UspA domain-containing protein (LOC100818031), Glycine max

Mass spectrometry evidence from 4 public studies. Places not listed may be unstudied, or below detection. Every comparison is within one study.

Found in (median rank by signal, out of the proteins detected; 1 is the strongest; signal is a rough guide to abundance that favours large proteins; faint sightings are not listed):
- seed — #1200 of 3500 (1 study)
- miso (microbial community with Glycine max) — #670 of 1200 (1 study)
- alternative protein food — #1500 of 4300 (1 study)
- root — #2600 of 5500 (1 study)